== Arabidopsis thaliana Chaperone protein ClpB1 (CLPB1) ==

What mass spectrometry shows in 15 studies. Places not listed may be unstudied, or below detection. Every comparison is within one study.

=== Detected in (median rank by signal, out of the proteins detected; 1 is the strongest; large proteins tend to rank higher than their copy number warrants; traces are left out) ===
dry seed; #330 of 2800 (1 study)
seed; #260 of 1400 (3 studies, 70 to 260)
cell suspension culture; #2400 of 4800 (1 study)
root; #3100 of 6200 (2 studies, 1600 to 4700)
cultured cells; #2800 of 4700 (2 studies, 1500 to 4100)

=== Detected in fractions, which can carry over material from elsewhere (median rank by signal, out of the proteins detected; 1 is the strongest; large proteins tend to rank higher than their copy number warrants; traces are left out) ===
seed, monosomes; #420 of 6300 (1 study)
seed, polysomes; #400 of 5300 (1 study)

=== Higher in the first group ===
rosette leaves of Arabidopsis thaliana accession Landsberg erecta plants grown under long days, non-aqueous fractionation gradients summed; high light plus heat vs normal conditions, both sampled at 18:00: quantified only in Ler 18:00 high light (n=3)
seeds of Arabidopsis thaliana accession Cvi-0 vs seeds of Arabidopsis thaliana accession Col-0; Cvi-0 vs Col-0, imbibed seeds, monosomal fraction: 4.5-fold (n=3)
seeds of Arabidopsis thaliana accession Cvi-0 vs seeds of Arabidopsis thaliana accession Col-0; Cvi-0 vs Col-0, imbibed seeds, polysomal fraction: 5.6-fold (n=3)
seedlings of Arabidopsis thaliana Col-0; gun1-101 clpc1 double mutant (20 days) vs wild type (11 days): quantified only in gun1 clpc1 double (n=3)
3-day-old Arabidopsis thaliana seedlings; heterozygous uS10c deletion vs wild type: 3-fold (n=3)
wild-type Arabidopsis thaliana seedlings; heat acclimation (37 °C, 4.5 h) vs control 22 °C, wild type: 10-fold (n=3)
rof1 rof2 double mutant Arabidopsis thaliana seedlings; heat acclimation (37 °C, 4.5 h) vs control 22 °C, rof1 rof2 double mutant: 43-fold (n=3)

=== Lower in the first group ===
dry seeds of Arabidopsis thaliana; YFP-AFP2 overexpression vs dwa1 dwa2 double mutant, both in dwa1 dwa2 background: 1.8-fold (n=3)
seeds of Arabidopsis thaliana Col-0; 48 h vs 26 h after imbibition: 2.8-fold (n=3)
seeds of Arabidopsis thaliana Col-0; 72 h vs 48 h after imbibition: 1.9-fold (n=3)
seeds of Arabidopsis thaliana accession Col-0; imbibed (48 h) vs after-ripened seeds, monosomal fraction: 4.4-fold (n=3)
seeds of Arabidopsis thaliana accession Col-0; imbibed (48 h) vs freshly harvested seeds, polysomal fraction: 7.3-fold (n=3)
Arabidopsis thaliana plants; nitrogen starvation vs control with nitrogen, in atg7 knockout: 2.3-fold (n=4)